# Glycine max copz1, Coatomer subunit zeta

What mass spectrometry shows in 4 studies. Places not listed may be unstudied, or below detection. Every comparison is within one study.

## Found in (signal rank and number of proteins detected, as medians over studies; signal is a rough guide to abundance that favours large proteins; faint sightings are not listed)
- radicle  rank 1200 of 3100 (1 study)
- root  rank 1800 of 5500 (1 study)
- seed  rank 1700 of 3500 (1 study)
- leaf  rank 3800 of 7200 (1 study)

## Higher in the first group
- roots including hypocotyl of 4-day-old soybean seedlings, cultivar Enrei; flooding (2 days) vs non-flooded, in wild type: 2.2x (n=3)
- roots including hypocotyl of 4-day-old soybean seedlings, flooding-tolerant mutant line; flooding (2 days) vs non-flooded, in mutant line: 1.6x (n=3)